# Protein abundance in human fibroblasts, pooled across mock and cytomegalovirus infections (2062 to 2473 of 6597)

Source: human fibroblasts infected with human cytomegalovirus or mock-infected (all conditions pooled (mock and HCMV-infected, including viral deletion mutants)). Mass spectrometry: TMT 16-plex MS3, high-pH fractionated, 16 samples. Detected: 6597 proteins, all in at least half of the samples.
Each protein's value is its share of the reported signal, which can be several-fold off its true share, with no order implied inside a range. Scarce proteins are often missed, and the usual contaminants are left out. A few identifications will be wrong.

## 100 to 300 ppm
Gene name	Protein name	Matched species
ABRAXAS2	BRISC complex subunit Abraxas 2	Homo sapiens
ACTL6A	Actin-like protein 6A	Homo sapiens
ACTR10	Actin-related protein 10	Homo sapiens
AFF4	AF4/FMR2 family member 4	Homo sapiens
AHCYL2	Adenosylhomocysteinase 3	Homo sapiens
ANKLE2	Ankyrin repeat and LEM domain-containing protein 2	Homo sapiens
ARID1A	AT-rich interactive domain-containing protein 1A	Homo sapiens
ASL	Argininosuccinate lyase	Homo sapiens
ATP2C1	Calcium-transporting ATPase type 2C member 1	Homo sapiens
ATP6V1B1	V-type proton ATPase subunit B, kidney isoform	Homo sapiens
BCL2L2	Bcl-2-like protein 2	Homo sapiens
BSG	Basigin	Homo sapiens
CDC73	Parafibromin	Homo sapiens
CDH2	Cadherin-2	Homo sapiens
CKB	Creatine kinase B-type	Homo sapiens
CLCC1	Chloride channel CLIC-like protein 1	Homo sapiens
CLPP	ATP-dependent Clp protease proteolytic subunit, mitochondrial	Homo sapiens
CNOT10	CCR4-NOT transcription complex subunit 10	Homo sapiens
CNOT3	CCR4-NOT transcription complex subunit 3	Homo sapiens
COG4	Conserved oligomeric Golgi complex subunit 4	Homo sapiens
COIL	Coilin	Homo sapiens
COX6B1	Cytochrome c oxidase subunit 6B1	Homo sapiens
CPD	Carboxypeptidase D	Homo sapiens
CPOX	Oxygen-dependent coproporphyrinogen-III oxidase, mitochondrial	Homo sapiens
CPSF1	Cleavage and polyadenylation specificity factor subunit 1	Homo sapiens
CRAT	Carnitine O-acetyltransferase	Homo sapiens
CTCF	Transcriptional repressor CTCF	Homo sapiens
CTR9	RNA polymerase-associated protein CTR9 homolog	Homo sapiens
DDX20	Probable ATP-dependent RNA helicase DDX20	Homo sapiens
DHX57	Putative ATP-dependent RNA helicase DHX57	Homo sapiens
DICER1	Endoribonuclease Dicer	Homo sapiens
DNAJB12	DnaJ homolog subfamily B member 12	Homo sapiens
ECM1	Extracellular matrix protein 1	Homo sapiens
EEF1E1	Eukaryotic translation elongation factor 1 epsilon-1	Homo sapiens
EEFSEC	Selenocysteine-specific elongation factor	Homo sapiens
EGFR	Epidermal growth factor receptor	Homo sapiens
EIF2B4	Translation initiation factor eIF2B subunit delta	Homo sapiens
EIF2B5	Translation initiation factor eIF2B subunit epsilon	Homo sapiens
ELOC	Elongin-C	Homo sapiens
EMC3	ER membrane protein complex subunit 3	Homo sapiens
EMG1	Ribosomal RNA small subunit methyltransferase NEP1	Homo sapiens
EXOC5	Exocyst complex component 5	Homo sapiens
EXOC6B	Exocyst complex component 6B	Homo sapiens
FAM91A1	Protein FAM91A1	Homo sapiens
FAU	Ubiquitin-like FUBI-ribosomal protein eS30 fusion protein	Homo sapiens
FDXR	NADPH:adrenodoxin oxidoreductase, mitochondrial	Homo sapiens
GAR1	H/ACA ribonucleoprotein complex subunit 1	Homo sapiens
GIT2	ARF GTPase-activating protein GIT2	Homo sapiens
GLA	Alpha-galactosidase A	Homo sapiens
GNPAT	Dihydroxyacetone phosphate acyltransferase	Homo sapiens
GNPNAT1	Glucosamine 6-phosphate N-acetyltransferase	Homo sapiens
GPATCH8	G patch domain-containing protein 8	Homo sapiens
GTPBP1	GTP-binding protein 1	Homo sapiens
GYG1	Glycogenin-1	Homo sapiens
GYS1	Glycogen [starch] synthase, muscle	Homo sapiens
H2AC18	Histone H2A type 2-A	Homo sapiens
HECTD3	E3 ubiquitin-protein ligase HECTD3	Homo sapiens
HERC2	E3 ubiquitin-protein ligase HERC2	Homo sapiens
HMGB2	High mobility group protein B2	Homo sapiens
HMGCL	Hydroxymethylglutaryl-CoA lyase, mitochondrial	Homo sapiens
HSPA14	Heat shock 70 kDa protein 14	Homo sapiens
HTT	Huntingtin	Homo sapiens
ILKAP	Integrin-linked kinase-associated serine/threonine phosphatase 2C	Homo sapiens
IVD	Isovaleryl-CoA dehydrogenase, mitochondrial	Homo sapiens
KIFBP	KIF-binding protein	Homo sapiens
KPNA1	Importin subunit alpha-5	Homo sapiens
KRT18	Keratin, type I cytoskeletal 18	Homo sapiens
LACTB	Serine beta-lactamase-like protein LACTB, mitochondrial	Homo sapiens
LARS2	Leucine--tRNA ligase, mitochondrial	Homo sapiens
LMCD1	LIM and cysteine-rich domains protein 1	Homo sapiens
LSS	Lanosterol synthase	Homo sapiens
MGST1	Microsomal glutathione S-transferase 1	Homo sapiens
MON2	Protein MON2 homolog	Homo sapiens
MT2A	Metallothionein-2	Homo sapiens
MTCH2	Mitochondrial carrier homolog 2	Homo sapiens
MVK	Mevalonate kinase	Homo sapiens
NCEH1	Neutral cholesterol ester hydrolase 1	Homo sapiens
NCLN	BOS complex subunit NCLN	Homo sapiens
NDUFA5	NADH dehydrogenase [ubiquinone] 1 alpha subcomplex subunit 5	Homo sapiens
NDUFAF2	NADH dehydrogenase [ubiquinone] 1 alpha subcomplex assembly factor 2	Homo sapiens
NEDD1	Protein NEDD1	Homo sapiens
NEFH	Neurofilament heavy polypeptide	Homo sapiens
NFXL1	NF-X1-type zinc finger protein NFXL1	Homo sapiens
NLN	Neurolysin, mitochondrial	Homo sapiens
NUDT9	ADP-ribose pyrophosphatase, mitochondrial	Homo sapiens
NUP35	Nucleoporin NUP35	Homo sapiens
OSTF1	Osteoclast-stimulating factor 1	Homo sapiens
PANK4	4'-phosphopantetheine phosphatase	Homo sapiens
PATL1	Protein PAT1 homolog 1	Homo sapiens
PHF3	PHD finger protein 3	Homo sapiens
PHLDB1	Pleckstrin homology-like domain family B member 1	Homo sapiens
PLBD2	Putative phospholipase B-like 2	Homo sapiens
PNKP	Bifunctional polynucleotide phosphatase/kinase	Homo sapiens
POLR1B	DNA-directed RNA polymerase I subunit RPA2	Homo sapiens
POLR1C	DNA-directed RNA polymerases I and III subunit RPAC1	Homo sapiens
PPIE	Peptidyl-prolyl cis-trans isomerase E	Homo sapiens
PPIL1	Peptidyl-prolyl cis-trans isomerase-like 1	Homo sapiens
PPIL4	Peptidyl-prolyl cis-trans isomerase-like 4	Homo sapiens
PPP1R18	Phostensin	Homo sapiens
PPP2CB	Serine/threonine-protein phosphatase 2A catalytic subunit beta isoform	Homo sapiens
PPP2R5D	Serine/threonine-protein phosphatase 2A 56 kDa regulatory subunit delta isoform	Homo sapiens
PPP4R3A	Serine/threonine-protein phosphatase 4 regulatory subunit 3A	Homo sapiens
PREPL	Prolyl endopeptidase-like	Homo sapiens
PRMT3	Protein arginine N-methyltransferase 3	Homo sapiens
PRPSAP2	Phosphoribosyl pyrophosphate synthase-associated protein 2	Homo sapiens
PSMG1	Proteasome assembly chaperone 1	Homo sapiens
PSPH	Phosphoserine phosphatase	Homo sapiens
PTPN12	Tyrosine-protein phosphatase non-receptor type 12	Homo sapiens
PTRHD1	Putative peptidyl-tRNA hydrolase PTRHD1	Homo sapiens
RAB11FIP5	Rab11 family-interacting protein 5	Homo sapiens
RAB2B	Ras-related protein Rab-2B	Homo sapiens
RABGGTA	Geranylgeranyl transferase type-2 subunit alpha	Homo sapiens
RAD23A	UV excision repair protein RAD23 homolog A	Homo sapiens
RASA1	Ras GTPase-activating protein 1	Homo sapiens
RASA2	Ras GTPase-activating protein 2	Homo sapiens
RBBP5	Retinoblastoma-binding protein 5	Homo sapiens
RBBP6	E3 ubiquitin-protein ligase RBBP6	Homo sapiens
RBM12	RNA-binding protein 12	Homo sapiens
RBM19	Probable RNA-binding protein 19	Homo sapiens
RBMXL2	RNA-binding motif protein, X-linked-like-2	Homo sapiens
RCC1	Regulator of chromosome condensation	Homo sapiens
REPS1	RalBP1-associated Eps domain-containing protein 1	Homo sapiens
RHOG	Rho-related GTP-binding protein RhoG	Homo sapiens
RIPOR1	Rho family-interacting cell polarization regulator 1	Homo sapiens
RPP30	Ribonuclease P protein subunit p30	Homo sapiens
RRP1B	Ribosomal RNA processing protein 1 homolog B	Homo sapiens
SACM1L	Phosphatidylinositol-3-phosphatase SAC1	Homo sapiens
SEC24B	Protein transport protein Sec24B	Homo sapiens
SEC62	Translocation protein SEC62	Homo sapiens
SETD3	Actin-histidine N-methyltransferase	Homo sapiens
SF3B6	Splicing factor 3B subunit 6	Homo sapiens
SFXN1	Sideroflexin-1	Homo sapiens
SHC1	SHC-transforming protein 1	Homo sapiens
SHMT1	Serine hydroxymethyltransferase, cytosolic	Homo sapiens
SLC25A1	Tricarboxylate transport protein, mitochondrial	Homo sapiens
SNX18	Sorting nexin-18	Homo sapiens
SOAT1	Sterol O-acyltransferase 1	Homo sapiens
SRPK1	SRSF protein kinase 1	Homo sapiens
SRPK2	SRSF protein kinase 2	Homo sapiens
STAG2	Cohesin subunit SA-2	Homo sapiens
STK3	Serine/threonine-protein kinase 3	Homo sapiens
STMN2	Stathmin-2	Homo sapiens
STRN	Striatin	Homo sapiens
SUN1	SUN domain-containing protein 1	Homo sapiens
SVIL	Supervillin	Homo sapiens
SYNM	Synemin	Homo sapiens
TATDN1	Deoxyribonuclease TATDN1	Homo sapiens
TCEA1	Transcription elongation factor A protein 1	Homo sapiens
TERF2IP	Telomeric repeat-binding factor 2-interacting protein 1	Homo sapiens
TPX2	Targeting protein for Xklp2	Homo sapiens
TRA2B	Transformer-2 protein homolog beta	Homo sapiens
TRIP13	Pachytene checkpoint protein 2 homolog	Homo sapiens
TRUB1	Pseudouridylate synthase TRUB1	Homo sapiens
TTF2	Transcription termination factor 2	Homo sapiens
TXNDC17	Thioredoxin domain-containing protein 17	Homo sapiens
UBE2Q1	Ubiquitin-conjugating enzyme E2 Q1	Homo sapiens
UBE2S	Ubiquitin-conjugating enzyme E2 S	Homo sapiens
UBR1	E3 ubiquitin-protein ligase UBR1	Homo sapiens
UBR2	E3 ubiquitin-protein ligase UBR2	Homo sapiens
UBXN1	UBX domain-containing protein 1	Homo sapiens
UL119/UL118	Viral Fc-gamma receptor-like protein UL119	Human cytomegalovirus
UL132	Envelope glycoprotein UL132	Human cytomegalovirus
UL82	Protein pp71	Human cytomegalovirus
UL88	Protein UL88	Human cytomegalovirus
UQCRFS1	Cytochrome b-c1 complex subunit Rieske, mitochondrial	Homo sapiens
USP39	Ubiquitin carboxyl-terminal hydrolase 39	Homo sapiens
VPS18	Vacuolar protein sorting-associated protein 18 homolog	Homo sapiens
VPS39	Vam6/Vps39-like protein	Homo sapiens
WDHD1	WD repeat and HMG-box DNA-binding protein 1	Homo sapiens
WDR11	WD repeat-containing protein 11	Homo sapiens
YAP1	Transcriptional coactivator YAP1	Homo sapiens
YKT6	Synaptobrevin homolog YKT6	Homo sapiens

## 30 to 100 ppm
Symbol	Name	Matched species
AAK1	AP2-associated protein kinase 1	Homo sapiens
ACAA1	3-ketoacyl-CoA thiolase, peroxisomal	Homo sapiens
ACP1	Low molecular weight phosphotyrosine protein phosphatase	Homo sapiens
ADNP	Activity-dependent neuroprotector homeobox protein	Homo sapiens
AKR1C1	Aldo-keto reductase family 1 member C1	Homo sapiens
AKR7A2	Aflatoxin B1 aldehyde reductase member 2	Homo sapiens
ANAPC7	Anaphase-promoting complex subunit 7	Homo sapiens
AP2S1	AP-2 complex subunit sigma	Homo sapiens
APIP	Methylthioribulose-1-phosphate dehydratase	Homo sapiens
ARFGEF2	Brefeldin A-inhibited guanine nucleotide-exchange protein 2	Homo sapiens
ARHGEF10	Rho guanine nucleotide exchange factor 10	Homo sapiens
ARHGEF18	Rho guanine nucleotide exchange factor 18	Homo sapiens
ARIH1	E3 ubiquitin-protein ligase ARIH1	Homo sapiens
ARL3	ADP-ribosylation factor-like protein 3	Homo sapiens
ARMC8	Armadillo repeat-containing protein 8	Homo sapiens
ARPC1A	Actin-related protein 2/3 complex subunit 1A	Homo sapiens
BAG5	BAG family molecular chaperone regulator 5	Homo sapiens
BAG6	Large proline-rich protein BAG6	Homo sapiens
C11orf54	Ester hydrolase C11orf54	Homo sapiens
CAMSAP2	Calmodulin-regulated spectrin-associated protein 2	Homo sapiens
CARM1	Histone-arginine methyltransferase CARM1	Homo sapiens
CD2BP2	CD2 antigen cytoplasmic tail-binding protein 2	Homo sapiens
CDC16	Cell division cycle protein 16 homolog	Homo sapiens
CHD2	Chromodomain-helicase-DNA-binding protein 2	Homo sapiens
CLASP1	CLIP-associating protein 1	Homo sapiens
CLASP2	CLIP-associating protein 2	Homo sapiens
CLPTM1	Putative lipid scramblase CLPTM1	Homo sapiens
CMAS	N-acylneuraminate cytidylyltransferase	Homo sapiens
CMSS1	Protein CMSS1	Homo sapiens
COPS8	COP9 signalosome complex subunit 8	Homo sapiens
COX7A2	Cytochrome c oxidase subunit 7A2, mitochondrial	Homo sapiens
COX7C	Cytochrome c oxidase subunit 7C, mitochondrial	Homo sapiens
CPSF3	Cleavage and polyadenylation specificity factor subunit 3	Homo sapiens
CPSF7	Cleavage and polyadenylation specificity factor subunit 7	Homo sapiens
CREBBP	CREB-binding protein	Homo sapiens
CRMP1	Dihydropyrimidinase-related protein 1	Homo sapiens
CRNKL1	Crooked neck-like protein 1	Homo sapiens
CSNK1A1	Casein kinase I isoform alpha	Homo sapiens
CSRP2	Cysteine and glycine-rich protein 2	Homo sapiens
CTBP1	C-terminal-binding protein 1	Homo sapiens
CTBP2	C-terminal-binding protein 2	Homo sapiens
CTPS2	CTP synthase 2	Homo sapiens
CWF19L1	CWF19-like protein 1	Homo sapiens
CZIB	CXXC motif containing zinc binding protein	Homo sapiens
DAP	Death-associated protein 1	Homo sapiens
DCK	Deoxycytidine kinase	Homo sapiens
DCPS	m7GpppX diphosphatase	Homo sapiens
DDAH2	Putative hydrolase DDAH2	Homo sapiens
DDX10	Probable ATP-dependent RNA helicase DDX10	Homo sapiens
DDX50	ATP-dependent RNA helicase DDX50	Homo sapiens
DDX52	Probable ATP-dependent RNA helicase DDX52	Homo sapiens
DDX56	Probable ATP-dependent RNA helicase DDX56	Homo sapiens
DES	Desmin	Homo sapiens
DGKA	Diacylglycerol kinase alpha	Homo sapiens
DNAJC11	DnaJ homolog subfamily C member 11	Homo sapiens
DNPEP	Aspartyl aminopeptidase	Homo sapiens
DTD1	D-aminoacyl-tRNA deacylase 1	Homo sapiens
DYNLL2	Dynein light chain 2, cytoplasmic	Homo sapiens
ECHDC1	Ethylmalonyl-CoA decarboxylase	Homo sapiens
ECI1	Enoyl-CoA delta isomerase 1, mitochondrial	Homo sapiens
ELOA	Elongin-A	Homo sapiens
EMC2	ER membrane protein complex subunit 2	Homo sapiens
ERGIC1	Endoplasmic reticulum-Golgi intermediate compartment protein 1	Homo sapiens
ETFDH	Electron transfer flavoprotein-ubiquinone oxidoreductase, mitochondrial	Homo sapiens
FAF2	FAS-associated factor 2	Homo sapiens
FBLN1	Fibulin-1	Homo sapiens
FCHO2	F-BAR domain only protein 2	Homo sapiens
FNDC3B	Fibronectin type III domain-containing protein 3B	Homo sapiens
GALK1	Galactokinase	Homo sapiens
GBP1	Guanylate-binding protein 1	Homo sapiens
GMFB	Glia maturation factor beta	Homo sapiens
GNB1	Guanine nucleotide-binding protein G(I)/G(S)/G(T) subunit beta-1	Homo sapiens
GOLGA1	Golgin subfamily A member 1	Homo sapiens
GRWD1	Glutamate-rich WD repeat-containing protein 1	Homo sapiens
GSDME	Gasdermin-E	Homo sapiens
GTF2F1	General transcription factor IIF subunit 1	Homo sapiens
HMBS	Porphobilinogen deaminase	Homo sapiens
HSPBP1	Hsp70-binding protein 1	Homo sapiens
HTRA1	Serine protease HTRA1	Homo sapiens
IFT27	Intraflagellar transport protein 27 homolog	Homo sapiens
INPP1	Inositol polyphosphate 1-phosphatase	Homo sapiens
INPPL1	Phosphatidylinositol 3,4,5-trisphosphate 5-phosphatase 2	Homo sapiens
IRGQ	Immunity-related GTPase family Q protein	Homo sapiens
IWS1	Protein IWS1 homolog	Homo sapiens
KIF1B	Kinesin-like protein KIF1B	Homo sapiens
KIF3A	Kinesin-like protein KIF3A	Homo sapiens
LAMTOR1	Ragulator complex protein LAMTOR1	Homo sapiens
LIG4	DNA ligase 4	Homo sapiens
LRRC40	Leucine-rich repeat-containing protein 40	Homo sapiens
LRRFIP2	Leucine-rich repeat flightless-interacting protein 2	Homo sapiens
LSM14A	Protein LSM14 homolog A	Homo sapiens
LSM4	U6 snRNA-associated Sm-like protein LSm4	Homo sapiens
LZTFL1	Leucine zipper transcription factor-like protein 1	Homo sapiens
MAN2B1	Lysosomal alpha-mannosidase	Homo sapiens
MAP2K3	Dual specificity mitogen-activated protein kinase kinase 3	Homo sapiens
MECP2	Methyl-CpG-binding protein 2	Homo sapiens
MED1	Mediator of RNA polymerase II transcription subunit 1	Homo sapiens
MED24	Mediator of RNA polymerase II transcription subunit 24	Homo sapiens
MEPCE	7SK snRNA methylphosphate capping enzyme	Homo sapiens
METTL13	eEF1A lysine and N-terminal methyltransferase	Homo sapiens
MGLL	Monoglyceride lipase	Homo sapiens
MIX23	Protein MIX23	Homo sapiens
MKLN1	Muskelin	Homo sapiens
MRPL11	Large ribosomal subunit protein uL11m	Homo sapiens
MRPS28	Small ribosomal subunit protein bS1m	Homo sapiens
MRPS5	Small ribosomal subunit protein uS5m	Homo sapiens
MRPS7	Small ribosomal subunit protein uS7m	Homo sapiens
MRPS9	Small ribosomal subunit protein uS9m	Homo sapiens
MTAP	S-methyl-5'-thioadenosine phosphorylase	Homo sapiens
MTX2	Metaxin-2	Homo sapiens
NCAPH	Condensin complex subunit 2	Homo sapiens
NDUFA4	Cytochrome c oxidase subunit NDUFA4	Homo sapiens
NDUFV2	NADH dehydrogenase [ubiquinone] flavoprotein 2, mitochondrial	Homo sapiens
NIF3L1	NIF3-like protein 1	Homo sapiens
NIPBL	Nipped-B-like protein	Homo sapiens
NOL6	Nucleolar protein 6	Homo sapiens
NOP16	Nucleolar protein 16	Homo sapiens
NUCKS1	Nuclear ubiquitous casein and cyclin-dependent kinase substrate 1	Homo sapiens
NUDCD3	NudC domain-containing protein 3	Homo sapiens
OCIAD1	OCIA domain-containing protein 1	Homo sapiens
OGFOD1	Prolyl 3-hydroxylase OGFOD1	Homo sapiens
OSBPL6	Oxysterol-binding protein-related protein 6	Homo sapiens
OTUB1	Ubiquitin thioesterase OTUB1	Homo sapiens
PAF1	RNA polymerase II-associated factor 1 homolog	Homo sapiens
PCNT	Pericentrin	Homo sapiens
PDCL3	Phosducin-like protein 3	Homo sapiens
PDPR	Pyruvate dehydrogenase phosphatase regulatory subunit, mitochondrial	Homo sapiens
PEA15	Astrocytic phosphoprotein PEA-15	Homo sapiens
PFDN1	Prefoldin subunit 1	Homo sapiens
PGM2L1	Glucose 1,6-bisphosphate synthase	Homo sapiens
PHF5A	PHD finger-like domain-containing protein 5A	Homo sapiens
PI4KA	Phosphatidylinositol 4-kinase alpha	Homo sapiens
PIGS	GPI-anchor transamidase component PIGS	Homo sapiens
PIN1	Peptidyl-prolyl cis-trans isomerase NIMA-interacting 1	Homo sapiens
PIN4	Peptidyl-prolyl cis-trans isomerase NIMA-interacting 4	Homo sapiens
PIR	Pirin	Homo sapiens
PKN2	Serine/threonine-protein kinase N2	Homo sapiens
POLR2C	DNA-directed RNA polymerase II subunit RPB3	Homo sapiens
PPIG	Peptidyl-prolyl cis-trans isomerase G	Homo sapiens
PPIH	Peptidyl-prolyl cis-trans isomerase H	Homo sapiens
PPP1R21	Protein phosphatase 1 regulatory subunit 21	Homo sapiens
PPP3CA	Protein phosphatase 3 catalytic subunit alpha	Homo sapiens
PPP4R1	Serine/threonine-protein phosphatase 4 regulatory subunit 1	Homo sapiens
PPT1	Palmitoyl-protein thioesterase 1	Homo sapiens
PREB	Guanine nucleotide-exchange factor SEC12	Homo sapiens
PRKG1	cGMP-dependent protein kinase 1	Homo sapiens
PRPS1	Ribose-phosphate pyrophosphokinase 1	Homo sapiens
PRPSAP1	Phosphoribosyl pyrophosphate synthase-associated protein 1	Homo sapiens
PSME4	Proteasome activator complex subunit 4	Homo sapiens
PTGS2	Prostaglandin G/H synthase 2	Homo sapiens
PURA	Transcriptional activator protein Pur-alpha	Homo sapiens
QTRT2	Queuine tRNA-ribosyltransferase accessory subunit 2	Homo sapiens
RAB13	Ras-related protein Rab-13	Homo sapiens
RAB15	Ras-related protein Rab-15	Homo sapiens
RAB5B	Ras-related protein Rab-5B	Homo sapiens
RBM15	RNA-binding protein 15	Homo sapiens
RELA	Transcription factor p65	Homo sapiens
RETSAT	All-trans-retinol 13,14-reductase	Homo sapiens
RFC3	Replication factor C subunit 3	Homo sapiens
RHOA	Transforming protein RhoA	Homo sapiens
RHOT2	Mitochondrial Rho GTPase 2	Homo sapiens
RIC8A	Chaperone Ric-8A	Homo sapiens
RMDN3	Regulator of microtubule dynamics protein 3	Homo sapiens
RNF214	RING finger protein 214	Homo sapiens
RPA2	Replication protein A 32 kDa subunit	Homo sapiens
RPA3	Replication protein A 14 kDa subunit	Homo sapiens
RPL7L1	Ribosomal protein uL30-like	Homo sapiens
RPS6KA3	Ribosomal protein S6 kinase alpha-3	Homo sapiens
RPTOR	Regulatory-associated protein of mTOR	Homo sapiens
RRAGC	Ras-related GTP-binding protein C	Homo sapiens
RRP1	Ribosomal RNA processing protein 1 homolog A	Homo sapiens
SCFD2	Sec1 family domain-containing protein 2	Homo sapiens
SCIN	Scinderin	Homo sapiens
SCP	Small capsomere-interacting protein	Human cytomegalovirus
SEPHS1	Selenide, water dikinase 1	Homo sapiens
SEPTIN10	Septin-10	Homo sapiens
SEPTIN4	Septin-4	Homo sapiens
SLAIN2	SLAIN motif-containing protein 2	Homo sapiens
SLFN5	Schlafen family member 5	Homo sapiens
SMARCA2	SWI/SNF-related matrix-associated actin-dependent regulator of chromatin subfamily A member 2	Homo sapiens
SMARCAL1	SWI/SNF-related matrix-associated actin-dependent regulator of chromatin subfamily A-like protein 1	Homo sapiens
SNTB2	Beta-2-syntrophin	Homo sapiens
SNX4	Sorting nexin-4	Homo sapiens
SPARC	SPARC	Homo sapiens
SPTBN4	Spectrin beta chain, non-erythrocytic 4	Homo sapiens
SPTLC2	Serine palmitoyltransferase 2	Homo sapiens
SRP14	Signal recognition particle 14 kDa protein	Homo sapiens
SRSF11	Serine/arginine-rich splicing factor 11	Homo sapiens
SRSF5	Serine/arginine-rich splicing factor 5	Homo sapiens
SSR4	Translocon-associated protein subunit delta	Homo sapiens
STAM2	Signal transducing adapter molecule 2	Homo sapiens
STRIP1	Striatin-interacting protein 1	Homo sapiens
STX18	Syntaxin-18	Homo sapiens
STX3	Syntaxin-3	Homo sapiens
STX4	Syntaxin-4	Homo sapiens
STXBP2	Syntaxin-binding protein 2	Homo sapiens
SUPV3L1	ATP-dependent RNA helicase SUPV3L1, mitochondrial	Homo sapiens
SURF6	Surfeit locus protein 6	Homo sapiens
SYNJ1	Synaptojanin-1	Homo sapiens
TAOK1	Serine/threonine-protein kinase TAO1	Homo sapiens
TAX1BP1	Tax1-binding protein 1	Homo sapiens
TBC1D13	TBC1 domain family member 13	Homo sapiens
TBCC	Tubulin-specific chaperone C	Homo sapiens
TBL1XR1	F-box-like/WD repeat-containing protein TBL1XR1	Homo sapiens
TECR	Very-long-chain enoyl-CoA reductase	Homo sapiens
TFCP2	Alpha-globin transcription factor CP2	Homo sapiens
TGFB1I1	Transforming growth factor beta-1-induced transcript 1 protein	Homo sapiens
TGFBI	Transforming growth factor-beta-induced protein ig-h3	Homo sapiens
THOC3	THO complex subunit 3	Homo sapiens
THOC6	THO complex subunit 6	Homo sapiens
TIPRL	TIP41-like protein	Homo sapiens
TMEM263	Transmembrane protein 263	Homo sapiens
TMOD2	Tropomodulin-2	Homo sapiens
TMX2	Thioredoxin-related transmembrane protein 2	Homo sapiens
TPM2	Tropomyosin beta chain	Homo sapiens
TRAPPC8	Trafficking protein particle complex subunit 8	Homo sapiens
TRIP4	Activating signal cointegrator 1	Homo sapiens
UBE2K	Ubiquitin-conjugating enzyme E2 K	Homo sapiens
UL22A	Glycoprotein UL22A	Human cytomegalovirus
URI1	Unconventional prefoldin RPB5 interactor 1	Homo sapiens
USP19	Ubiquitin carboxyl-terminal hydrolase 19	Homo sapiens
USP4	Ubiquitin carboxyl-terminal hydrolase 4	Homo sapiens
UTP11	Probable U3 small nucleolar RNA-associated protein 11	Homo sapiens
UTP6	U3 small nucleolar RNA-associated protein 6 homolog	Homo sapiens
VPS26B	Vacuolar protein sorting-associated protein 26B	Homo sapiens
VPS36	Vacuolar protein-sorting-associated protein 36	Homo sapiens
VPS37A	Vacuolar protein sorting-associated protein 37A	Homo sapiens
VRK1	Serine/threonine-protein kinase VRK1	Homo sapiens
WASF2	Actin-binding protein WASF2	Homo sapiens
WASH2P	WAS protein family homolog 2	Homo sapiens
WDR26	WD repeat-containing protein 26	Homo sapiens
WDR33	pre-mRNA 3' end processing protein WDR33	Homo sapiens
WDR47	WD repeat-containing protein 47	Homo sapiens
WDR5	WD repeat-containing protein 5	Homo sapiens
WDR77	Methylosome protein WDR77	Homo sapiens
YARS2	Tyrosine--tRNA ligase, mitochondrial	Homo sapiens
YTHDC1	YTH domain-containing protein 1	Homo sapiens
ZC2HC1A	Zinc finger C2HC domain-containing protein 1A	Homo sapiens
ZC3H4	Zinc finger CCCH domain-containing protein 4	Homo sapiens
ZNF207	BUB3-interacting and GLEBS motif-containing protein ZNF207	Homo sapiens